== Oog4 protein (Oog4) in Mus musculus ==

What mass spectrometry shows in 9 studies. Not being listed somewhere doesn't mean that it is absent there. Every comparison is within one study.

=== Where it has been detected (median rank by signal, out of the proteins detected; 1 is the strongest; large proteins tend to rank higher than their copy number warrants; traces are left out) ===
• MII oocytes	no. 170 of 1800 (2 studies)
• oocytes and preimplantation embryos	no. 230 of 2600 (1 study)
• oocytes	no. 340 of 1300 (4 studies, 95 to 480)
• full-grown oocytes	no. 600 of 4200 (1 study)
• mini-oocytes	no. 3700 of 6000 (1 study)

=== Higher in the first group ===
• postnatal day 10 vs day 5 [oocytes isolated from mouse ovaries]: 5× (n=6)
• postnatal day 15 vs day 10 [oocytes isolated from mouse ovaries]: 6.8× (n=6)

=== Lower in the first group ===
• 4F mini-oocytes (day 21) vs in vivo fully grown oocytes [oocyte-like cells (mini-oocytes) induced in culture from mouse embryonic stem cells vs fully grown oocytes collected from ovaries of mice]: 29× (n=3)
• 8F mini-oocytes (day 21) vs in vivo fully grown oocytes [oocyte-like cells (mini-oocytes) induced in culture from mouse embryonic stem cells vs fully grown oocytes collected from ovaries of mice]: 22× (n=3)